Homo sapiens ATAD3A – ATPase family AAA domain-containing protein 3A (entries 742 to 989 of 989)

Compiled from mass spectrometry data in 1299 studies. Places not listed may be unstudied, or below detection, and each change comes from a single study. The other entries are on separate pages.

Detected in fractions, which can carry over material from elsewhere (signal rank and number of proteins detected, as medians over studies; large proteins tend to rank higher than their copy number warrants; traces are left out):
- BLaER1 cells, chromatin: rank 130 of 4800 (1 study)
- SH-SY5Y cells, mitochondria: rank 110 of 3000 (1 study)
- K562 cells, SMA-resistant membranes: rank 53 of 710 (1 study)
- HAP1 cells, mitochondria: rank 110 of 2700 (1 study)
- rhabdomyosarcoma cells, membranes: rank 150 of 4500 (1 study)
- L363 cells, cell surface: rank 140 of 3000 (1 study)
- PNT2 cells, membranes: rank 140 of 3000 (1 study)
- HEK293T cells, mitoribosomes: rank 63 of 580 (1 study)
- HL-60 cells, nucleus: rank 96 of 1300 (1 study)
- HEK293T cells, polyG inclusions: rank 67 of 520 (1 study)
- glioblastoma cells, mitochondria-associated membranes: rank 270 of 7500 (1 study)
- RPMI 8226 cells, cell surface: rank 170 of 2900 (2 studies, 110 to 220)
- ARH-77 cells, cell surface: rank 160 of 2500 (1 study)
- J82 cells, extracellular matrix: rank 66 of 430 (1 study)
- U2OS cells, mitochondria: rank 150 of 2100 (1 study)
- H1299 cells, nuclear inclusions: rank 200 of 3300 (1 study)
- SHEP21N cells, membranes: rank 200 of 3200 (1 study)
- T24 cells, extracellular matrix: rank 110 of 880 (1 study)
- Caco-2 cells, membranes: rank 180 of 2600 (1 study)
- LAPC-4 cells, extracellular vesicles: rank 280 of 5600 (1 study)
- NCI-H358 cells in decellularized lung scaffold, extracellular matrix extract (Homo sapiens with Rattus norvegicus): rank 200 of 3000 (1 study)
- HEK293T cells, mitochondria: rank 200 of 2800 (3 studies, 60 to 210)
- HEK293 cells, nucleoplasm: rank 230 of 3400 (1 study)
- BEL-1 cells, cell surface: rank 200 of 2300 (1 study)
- B-ALL cell lines, cell surface: rank 110 of 750 (1 study)
- PC-3 cells, membranes: rank 280 of 4600 (1 study)
- SK-BR-3 cells, membranes: rank 210 of 2500 (1 study)
- HCT116 cells, nucleus: rank 260 of 3500 (3 studies, 200 to 410)
- Jurkat cells, nucleus: rank 190 of 1900 (1 study)
- induced pluripotent stem cells, mitochondria-enriched membranes: rank 260 of 3300 (1 study)
- dermal fibroblasts, extracellular matrix: rank 170 of 1400 (1 study)
- MIA PaCa-2 cells, membranes: rank 220 of 2300 (1 study)
- MCF7 cells, membrane and organelle fraction: rank 190 of 1800 (1 study)
- NCCIT cells, membranes: rank 270 of 3400 (1 study)
- RS4;11 cells, cell surface: rank 240 of 2600 (1 study)
- Kelly cells, plasma membrane: rank 270 of 3400 (1 study)
- SK-N-BE(2)-C cells, plasma membrane: rank 330 of 4900 (1 study)
- iPSC-derived cortical neurons, insoluble fraction: rank 270 of 3200 (1 study)
- fetal cortex cerebroids, soluble ECM fraction: rank 250 of 2800 (1 study)
- BV-173 cells, cell surface: rank 240 of 2500 (1 study)
- KG-1a cells, SMA-resistant membranes: rank 250 of 2700 (1 study)
- REH cells, nucleus: rank 180 of 1400 (1 study)
- cerebral cortex, synaptoneurosomes: rank 360 of 5400 (1 study)
- fibroblasts, mitochondria: rank 250 of 2300 (1 study)
- Huh7 cells, polysomes: rank 160 of 990 (1 study)
- engineered vascular tissue, ECM-enriched extract (guanidine): rank 460 of 7800 (1 study)
- trophectoderm stem cells, nanovesicles: rank 240 of 2100 (1 study)
- HEK293F cells, microsomes: rank 310 of 3500 (1 study)
- HEK293F cells, nucleus: rank 380 of 5100 (1 study)
- adipocytes, mitochondria: rank 240 of 2000 (1 study)
- monocyte-derived macrophages, cell surface: rank 160 of 890 (1 study)
- K562 cells, mitochondria soluble fraction: rank 250 of 2200 (1 study)
- KOPN-8 cells, cell surface: rank 250 of 2100 (1 study)
- MOLM-13 cells, mitochondria: rank 250 of 2100 (1 study)
- myeloma plasma cells, cell surface: rank 250 of 2000 (1 study)
- EBV B lymphoblastoid cells, cell surface: rank 290 of 2700 (1 study)
- Huh7 cells, polysomes (Homo sapiens with Zika virus): rank 180 of 960 (1 study)
- foreskin fibroblasts, nucleus: rank 400 of 4500 (1 study)
- SK-N-AS cells, plasma membrane: rank 400 of 4400 (1 study)
- UM-UC-3 cells, extracellular matrix: rank 150 of 650 (1 study)
- HEK293 cells, soluble fraction: rank 390 of 4200 (1 study)
- NCI-H358 tumoroids, extracellular matrix extract: rank 310 of 2500 (1 study)
- IMR-5 cells, plasma membrane: rank 420 of 4500 (1 study)
- Huh7 cells, polysomes (Homo sapiens with Dengue virus): rank 190 of 880 (1 study)
- RPE1 cells, chromatin: rank 440 of 4600 (1 study)
- REH cells, cell surface: rank 310 of 2300 (1 study)
- IMR-90 cells, insoluble fraction: rank 570 of 7300 (1 study)
- SEM cells, cell surface: rank 320 of 2400 (1 study)
- SUP-B15 cells, cell surface: rank 330 of 2300 (1 study)
- brain, sarkosyl-insoluble fraction: rank 340 of 2500 (1 study)
- MDA-MB-231 cells, nucleus: rank 480 of 4600 (1 study)
- Huh7 cells, polysomes (Homo sapiens with Poliovirus): rank 230 of 990 (1 study)
- RPE-1 cells, cell-derived extracellular matrix: rank 250 of 1200 (1 study)
- coronary artery endothelial cells, nucleus: rank 260 of 1200 (1 study)
- iPSC-derived cardiac fibroblast matrix, decellularized extracellular matrix: rank 570 of 5700 (1 study)
- cerebral cortex, sarkosyl-insoluble fraction: rank 330 of 1800 (1 study)
- 16HBE14o- cells, microvesicles: rank 510 of 3800 (1 study)
- kidney organoids, extracellular matrix: rank 490 of 3500 (1 study)
- retinal pigment epithelium, mitochondria-enriched fraction: rank 560 of 4100 (1 study)
- TOM-1 cells, cell surface: rank 420 of 2300 (1 study)
- MRC-5 cells, membranes: rank 480 of 2800 (1 study)
- kidney organoids, cellular fraction: rank 600 of 4100 (1 study)
- myoblasts, membranes: rank 510 of 3000 (1 study)
- KBM-7 cells, chromatin: rank 530 of 3200 (1 study)
- K562 cells, lysosomes: rank 580 of 3700 (1 study)
- SU-DHL-5 cells, chromatin: rank 550 of 3400 (1 study)
- HUVEC, extracellular matrix deposit: rank 390 of 1700 (1 study)
- HEK293 cells, Sarkosyl-soluble fraction: rank 560 of 3300 (1 study)
- HEK293T cells, FUS droplets: rank 480 of 2400 (1 study)
- AMO-1 cells, cell surface: rank 520 of 2600 (3 studies, 130 to 530)
- K562 cells, lysosomal insoluble fraction: rank 610 of 3600 (1 study)
- HCT116 cells, membranes: rank 600 of 3100 (2 studies, 100 to 1100)
- metastatic melanoma tissue, extracellular vesicles: rank 850 of 6000 (1 study)
- NLF cells, plasma membrane: rank 720 of 4300 (1 study)
- HEK293 cells, chromatin: rank 740 of 4500 (1 study)
- Huh7 cells, nucleus: rank 730 of 4200 (1 study)
- T128 cells, cell surface: rank 620 of 2800 (1 study)
- MDA-MB-231 cells, membranes: rank 780 of 4300 (1 study)
- KM12L4a cells, culture medium: rank 630 of 2700 (1 study)
- engineered vascular tissue, soluble extract: rank 1100 of 8100 (1 study)
- fibroblasts, organelles: rank 1000 of 6700 (1 study)
- cerebral cortex, microvessels: rank 990 of 6100 (1 study)
- HEK293T cells, microsomes: rank 1000 of 6400 (1 study)
- skin, amyloid fibril extract: rank 550 of 1900 (1 study)
- BEAS-2B cells, nucleus: rank 770 of 3600 (1 study)
- MDA-MB-231 cells, mitochondria: rank 600 of 2100 (1 study)
- NGP cells, plasma membrane: rank 990 of 5500 (1 study)
- HCT116 cells, cytoplasm: rank 710 of 2700 (1 study)
- SH-SY5Y cells, plasma membrane: rank 930 of 4600 (1 study)
- U2OS cells, mitochondria-enriched membranes: rank 870 of 3900 (1 study)
- spinal cord, synaptoneurosomes: rank 1000 of 5500 (1 study)
- fibroblasts, organelles (Homo sapiens with Murine respirovirus): rank 1200 of 6700 (1 study)
- umbilical vein endothelial cells, mitochondria: rank 790 of 2900 (1 study)
- pancreatic cancer cell lines, nucleus: rank 800 of 2800 (1 study)
- angular gyrus, Sarkosyl-soluble fraction: rank 970 of 4000 (1 study)
- MM.1S cells, cell surface: rank 820 of 2900 (1 study)
- U2OS cells, chromatin: rank 1000 of 4400 (2 studies, 440 to 1600)
- K562 cells, NP-40-soluble fraction: rank 1200 of 5400 (1 study)
- fibroblasts, mitochondria-enriched membranes: rank 910 of 3100 (1 study)
- neuroblastoma xenograft, plasma membrane: rank 1100 of 4300 (1 study)
- bronchial epithelial cells, mucus: rank 1100 of 4000 (1 study)
- angular gyrus, sarkosyl-insoluble fraction: rank 1600 of 7500 (1 study)
- fibroblasts, nucleus: rank 1500 of 6600 (1 study)
- fibroblasts, nucleus (Homo sapiens with Murine respirovirus): rank 1600 of 6600 (1 study)
- IMR-90 cells, soluble fraction: rank 1700 of 7100 (1 study)
- Huh7 cells, cytoplasm: rank 1600 of 5700 (1 study)
- naive pluripotent stem cells, chromatin: rank 1600 of 5600 (1 study)

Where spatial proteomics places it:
- mitochondrion: U2OS cells, NCI-H1568 cells, NCI-H1975 cells, NCI-H2009 cells, NCI-H727 cells, MRC-5 cells, HFFF2 cells, fibroblasts, liver, HEK293 cells, SGBS adipocytes, THP-1 cells, iNeurons, iPSC-CMs, CFBE41o- cells, A549 cells

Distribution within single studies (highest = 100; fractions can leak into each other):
- BT-549 cells 100, HCC70 cells 92, SK-BR-3 cells 88, HCC1954 cells 78, down to LCC2 cells 56
- foreskin fibroblasts 100, induced pluripotent stem cells 69, embryoid bodies 56
- HT-29 cells 100, RKO cells 56, induced pluripotent stem cells 48
- HL-60 cells 100, HEL92.1.7 cells 56, PLB-985 cells 53, Kasumi-1 cells 53, down to OCI-AML2 cells 17
- SK-MEL-3 cells 100, G-361 cells 69, RPMI-7951 cells 66, A375 cells 50, down to SH-4 cells 32
- SU.86.86 cells 100, KYSE-270 cells 84, TT cells 47, COR-L24 cells 27
- Hs 766T cells 100, AsPC-1 cells 64, MIA PaCa-2 cells 44, PL45 cells 23
- fractions of trophectoderm stem cells: nanovesicles 100, whole 31, extracellular vesicles 8
- HCT116 cells 100, HEK293T cells 83, RPE1 cells 76, U2OS cells 46
- HuH-6 cells 100, SNU-387 cells 53, Huh7 cells 49, PLC/PRF/5 cells 49, down to HuH-1 cells 32
- K562 cells 100, SK-MEL-2 cells 74, Jurkat cells 62, BLM cells 54, down to SK-MEL-147 cells 30
- MIA PaCa-2 cells 100, SW1990 cells 93, AsPC-1 cells 80, Panc 10.05 cells 63, down to PANC-1 cells 55
- Huh-6 cells 100, SNU-387 cells 52, Huh7 cells 49, PLC/PRF/5 cells 48, down to HuH-1 cells 32
- KURAMOCHI cells 100, OVSAHO cells 76, JHOC-5 cells 61, CaOV3 cells 60, down to IGROV1 cells 44
- gastric tumor tissue 100, gastric tumor tissue immune cells 38, gastric tumor stroma 35
- MDA-MB-231 cells mitochondria 100, MCF-12F cells mitochondria 48, T47D cells mitochondria 5
- K562 cells 100, MOLM-16 cells 78, NOMO-1 cells 20
- MCF10A cells 100, BT-549 cells 89, MDA-MB-231 cells 45
- fractions of HEK293T cells: whole 100, REEP5-positive ER membrane vesicles 58, microsomes 44
- fractions of HEK293T cells: whole 100, SEC61b-positive ER membrane vesicles 48, microsomes 30
- fractions of MDA-MB-231 cells: motile vesicles 100, blebbisomes 92, large extracellular vesicles 28, small extracellular vesicles 1

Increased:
- EBV infection (4 days) vs uninfected [primary B cells isolated from human peripheral blood and cultured]: 1.5x (n=3)
- EBV infection (7 days) vs uninfected [primary B cells isolated from human peripheral blood and cultured]: 1.5x (n=3)
- EBV infection (14 days) vs uninfected [primary B cells isolated from human peripheral blood and cultured]: 1.6x (n=3)
- EBV infection (28 days) vs uninfected [primary B cells isolated from human peripheral blood and cultured]: 1.9x (n=3)
- ARDS vs healthy control [sorted CD14++CD16- classical blood monocytes of adults]: 2.3x (n=4)
- adipogenic differentiation (14 days) vs undifferentiated [human bone marrow-derived mesenchymal stromal cells expanded in culture]: 2.5x (n=5)
- cortical organoids (IDMA medium) vs undifferentiated iPSCs [10-week cortical organoids differentiated from human induced pluripotent stem cells vs human induced pluripotent stem cells (UCLiOO017-A-1 line)]: 1.6x (n=3)
- cortical organoids (BrainPhys medium) vs undifferentiated iPSCs [10-week cortical organoids differentiated from human induced pluripotent stem cells vs human induced pluripotent stem cells (UCLiOO017-A-1 line)]: 1.8x (n=3)
- 60 days of differentiation vs undifferentiated stem cells [human neocortex-derived neuroepithelial stem cell cultures]: 2.3x (n=3)
- 90 days of differentiation vs undifferentiated stem cells [human neocortex-derived neuroepithelial stem cell cultures]: 2.4x (n=3)
- rosiglitazone vs solvent control [adipocytes differentiated in culture from stromal vascular fraction cells of human subcutaneous adipose tissue]: 1.7x (n=7)
- invasive carcinoma vs FOXJ1-negative epithelium [laser-microdissected epithelial cells from human fallopian tube lesions and high-grade serous carcinoma]: 1.5x (n=6)
- HSV-1 infection 72 h vs 0 h [human gingival fibroblasts cultured in vitro]: 1.5x (n=3)
- HCMV infection (72 h) vs mock, in ZAP knockout cells [human HFF-1 foreskin fibroblasts]: 1.5x (n=4)
- MERS-CoV infection (24 h) vs mock [human Huh7 hepatoma cells]: 1.3x (n=3)
- Torin vs untreated, in quintuple ER-phagy receptor knockout [day-12 induced neurons derived from human H9 embryonic stem cells]: 1.3x (n=3)
- day 60 vs day 5 of maturation, wild type [human iPSC-derived cardiomyocytes]: 3.5x (n=3)
- day 5 vs day 3 of doxycycline-induced NGN3 differentiation [human NGN3-inducible iPSC-derived neurons (NGN3m line) differentiated in culture]: 1.5x (n=3)
- day 7 of differentiation vs day 0 iPSCs [human Ff-I01 iPSCs differentiated into hepatocyte-like cells in 2D culture]: 1.6x (n=3)
- day 9 of differentiation vs day 0 iPSCs [human Ff-I01 iPSCs differentiated into hepatocyte-like cells in 2D culture]: 1.3x (n=3)
- day 11 of differentiation vs day 0 iPSCs [human Ff-I01 iPSCs differentiated into hepatocyte-like cells in 2D culture]: 1.7x (n=3)
- day 13 of differentiation vs day 0 iPSCs [human Ff-I01 iPSCs differentiated into hepatocyte-like cells in 2D culture]: 2.4x (n=3); this study has 2 more such comparisons
- hepatocellular carcinoma vs intrahepatic cholangiocarcinoma on normal liver [fresh-frozen tumour tissue from patients with liver or bile duct cancers]: 2.1x (n=6)
- PC3 prostate cancer cells vs benign RWPE-1 cells, both in MEM [human PC3 prostate cancer cells vs human RWPE-1 benign prostate epithelial cells]: 1.6x (n=3)
- signet ring carcinoma cells vs non-cancerous epithelial cells [laser-microdissected cells from formalin-fixed prostate tissue of a patient with signet ring cell carcinoma]: 1.9x (n=3)
- day 8 vs day 0 of neuronal induction, 3D culture [human ReNcell neural stem cells differentiated into neurons]: 1.3x (n=2)
- retinoic acid in 10% FBS for 6 days vs undifferentiated [human SH-SY5Y neuroblastoma cells]: 1.5x (n=3)
- chronic vs acute stimulation at day 6 [in vitro stimulated primary human T cells]: 2x (n=3)
- chronic vs acute stimulation at day 8 [in vitro stimulated primary human T cells]: 1.6x (n=3)
- MVA infection (12 h) vs mock-infected (12 h) [PMA-differentiated human THP-1 macrophages]: 1.5x (n=2)
- MVA infection with cytosine arabinoside (12 h) vs mock-infected (12 h) [PMA-differentiated human THP-1 macrophages]: 1.4x (n=2)
- temozolomide for 6 days vs untreated [human U251 glioblastoma cells under continuous temozolomide treatment]: 1.6x (n=5)

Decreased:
- SARS-CoV-2 infection vs mock [primary human brain astrocytes cultured from healthy cortical tissue]: 1.3x (n=3)
- 24 h after induction vs uninduced, both DMSO vehicle [chromatin fraction of human BLaER1 cells]: 1.7x (n=3)
- c9+FTLD-TDP vs healthy control [brain tissue from human donors]: 2.3x (n=10)
- ERRα shRNA knockdown vs control shRNA [human Caki-1 clear cell renal carcinoma cells]: 2.4x (n=3)
- hESC-macrophage engraftment vs no macrophages, day 3 [engineered cardiac microtissues from human embryonic stem cell-derived cardiomyocytes and fibroblasts]: 1.7x (n=7)
- TWS119 (7 µmol/L) vs DMSO [chronically stimulated human primary CD8+ T cells expanded in culture]: 1.5x (n=3)
- day 25 vs day 0 of differentiation [human cerebral organoids derived from stem cells]: 1.3x (n=4)
- day 43 vs day 0 of differentiation [human cerebral organoids derived from stem cells]: 1.5x (n=4)
- day 70 vs day 0 of differentiation [human cerebral organoids derived from stem cells]: 1.6x (n=4)
- day 120 vs day 0 of differentiation [human cerebral organoids derived from stem cells]: 1.6x (n=4)
- cerebral amyloid angiopathy vs non-demented controls (Braak 0-3) [frontal cortex tissue homogenates from human donors]: 1.7x (n=5)
- ATP5MG-tFT vs ILE-Deg-tFT expression [human HEK293 Flp-In T-REx cells]: 1.5x (n=4)
- chronic heat stress 39 °C for 4 days vs 37 °C, Hsp90α knockout [human HEK293T cells]: 1.7x (n=3)
- chronic heat stress 39 °C for 4 days vs 37 °C, Hsp90β knockout [human HEK293T cells]: 1.7x (n=3)
- cysteine-free medium vs complete medium (24 h) [human HEK293T cells]: 2.1x (n=4)
- MG132 vs DMSO in cysteine-free medium [human HEK293T cells]: 2.2x (n=4)
- MLN4924 vs DMSO in cysteine-free medium [human HEK293T cells]: 2.4x (n=4)
- 25 µM mitragynine (24 h) vs DMSO vehicle [human HT-29 colorectal adenocarcinoma cells]: 1.7x (n=5)
- 50 µM mitragynine (24 h) vs DMSO vehicle [human HT-29 colorectal adenocarcinoma cells]: 1.5x (n=5)
- ionizing radiation-induced senescence vs proliferating cells [human hTERT RPE-1 retinal pigment epithelial cells]: 1.9x (n=4)
- poliovirus (4 h) vs mock [polysomes isolated from human Huh7 cells]: 1.9x (n=3)
- day 1 vs day 0 of neuronal differentiation [H9 human embryonic stem cells differentiating into induced neurons by NGN2 induction]: 1.5x (n=2)
- day 2 vs day 0 of neuronal differentiation [H9 human embryonic stem cells differentiating into induced neurons by NGN2 induction]: 1.7x (n=2)
- day 4 vs day 0 of neuronal differentiation [H9 human embryonic stem cells differentiating into induced neurons by NGN2 induction]: 1.9x (n=2)
- day 6 vs day 0 of neuronal differentiation [H9 human embryonic stem cells differentiating into induced neurons by NGN2 induction]: 1.9x (n=2); this study has 3 more such comparisons
- 9 days of differentiation vs undifferentiated iPSCs [human iPSC-derived NGN2-induced glial-free excitatory neurons (igNeurons) differentiated from iPSCs]: 1.7x (n=3)
- day 1 vs day 0 of doxycycline-induced NGN3 differentiation [human NGN3-inducible iPSC-derived neurons (NGN3m line) differentiated in culture]: 1.6x (n=3)
- day 3 vs day 0 of doxycycline-induced NGN3 differentiation [human NGN3-inducible iPSC-derived neurons (NGN3m line) differentiated in culture]: 1.7x (n=3)
- MYLIP knockdown vs non-targeting control [lysosomes isolated by Lyso-IP from human K562 CRISPRi cells (total lysosomal extract)]: 1.4x (n=3)
- severe alcohol-related hepatitis vs healthy liver [RIPA-insoluble protein fraction of human liver tissue]: 2x (n=11)
- day 15 of differentiation vs day 0, wild type [human LUHMES cells differentiated towards neurons in culture]: 2.3x (n=3)
- CL1-5 cell line vs CL1-0 cell line [membrane proteins from human lung adenocarcinoma cell lines]: 1.8x (n=3)
- transformed M1B26 cells vs MCF10A cells [FACS-sorted green-labelled human M1B26 cells (transformed MCF10A derivative) vs FACS-sorted red-labelled human MCF10A breast epithelial cells]: 1.8x (n=5)
- TR-57 (150 nM, 48 h) vs DMSO vehicle [human MDA-MB-231 triple-negative breast cancer cells]: 2x (n=11)
- MDA-MB-231 triple-negative breast cancer cells vs non-tumorigenic MCF-10A cells [human MDA-MB-231 breast cancer cells vs human MCF-10A breast epithelial cells]: 2.2x (n=9)
- formalin-fixed paraffin-embedded vs fresh frozen preservation [WHO grade I meningioma tumour tissue from patients]: 2.2x (n=8)
- day 21 neural stem cells vs day 0 iPSCs [3D neural stem cell spheroids derived from human SBAD2 iPSCs by neural induction vs human SBAD2 induced pluripotent stem cells]: 1.7x (n=5)
- 10-fold excess cysteine vs complete medium (24 h) [human SKBR3 cells]: 2.1x (n=3)
- periprosthetic joint infection vs non-infectious arthroplasty failure [sonicate fluid from arthroplasty components removed at revision surgery from people]: 2.1x (n=24)

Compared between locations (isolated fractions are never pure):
- density fraction 7 (mitochondria-enriched EVs) vs fraction 4 (endo-lysosomal-enriched EVs) [extracellular vesicles isolated by density gradient from postmortem brain tissue of individuals with Alzheimer's disease]: 17x higher (n=8)
- immune-enriched vs tumor-enriched cellular neighborhood [archival FFPE triple-negative breast cancer tissue, laser-microdissected cellular neighborhoods]: 1.7x lower (n=4)
- nucleus vs cytosol, resting cells [Homo sapiens CD4+ T cells]: 7.6x higher (n=3)
- membrane/organelle fraction vs cytosol, resting cells [Homo sapiens CD4+ T cells]: 5.2x higher (n=3)
- nucleus vs cytoplasm in mock-infected cells [Homo sapiens cultured cells]: 12x higher (n=4)
- FOXJ1-positive vs FOXJ1-negative epithelium [laser-microdissected epithelial cells from human fallopian tube lesions and high-grade serous carcinoma]: 1.5x higher (n=25)
- fibroblasts vs iPSCs [Homo sapiens]: 1.5x higher (n=3)
- foreskin fibroblasts vs H9 embryonic stem cells [Homo sapiens]: 1.3x higher (n=3)
- nuclear vs cytoplasmic fraction, mock-infected [Homo sapiens foreskin fibroblasts]: 7.8x higher (n=3)
- tumor cell regions vs cancer-associated fibroblast regions [Homo sapiens]: 2.8x higher (n=3)
- nuclear fraction vs cytoplasmic fraction [Homo sapiens HEK293F cells]: 19x higher (n=4)
- microsomes vs cell lysate [human HEK293T cells expressing cleavable epitope-tagged REEP5]: 2.3x lower (n=3)
- microsomes vs cell lysate [human HEK293T cells expressing cleavable epitope-tagged SEC61b]: 3x lower (n=3)
- HT-29 cells vs iPSCs [Homo sapiens]: 2.1x higher (n=3)
- 30,000 g pellet vs 10,000 g pellet [extracellular vesicles from conditioned medium of human Jurkat cells]: 7.6x lower (n=3)
- 100,000 g pellet vs 10,000 g pellet [extracellular vesicles from conditioned medium of human Jurkat cells]: 40x lower (n=3)
- KURAMOCHI vs NIHOVCAR3 cells [Homo sapiens]: 1.8x higher (n=6)
- KURAMOCHI vs CAOV3 cells [Homo sapiens]: 1.6x higher (n=6)
- liver sinusoidal endothelial cells vs hepatocytes [Homo sapiens]: 1.6x lower (n=3)
- MoVes vs small EVs [extracellular vesicles from human MDA-MB-231 breast cancer cells]: 260x higher (n=3)
- nucleus vs whole cell input [human neural stem cells]: 1.9x lower (n=4)
- stroma vs tumor epithelium [Homo sapiens]: 2.5x lower (n=15)
- PC3 vs 22RV1 cells, both vehicle controls in full medium [Homo sapiens]: 3.8x higher (n=2)
- small extracellular vesicles vs cell lysate [human SW480 colorectal cancer cells]: quantified only in SW480 lysate (n=3)
- small membrane-bound remnants vs cell lysate [human SW480 colorectal cancer cells]: quantified only in SW480 lysate (n=3)
- small membrane-bound remnants vs cell lysate [human SW620 colorectal cancer cells]: quantified only in SW620 lysate (n=3)
- extruded nanovesicles vs whole cell lysate [Homo sapiens trophectoderm stem cells]: 2.7x higher (n=5)
- extracellular vesicles vs whole cell lysate [Homo sapiens trophectoderm stem cells]: 3.4x lower (n=6)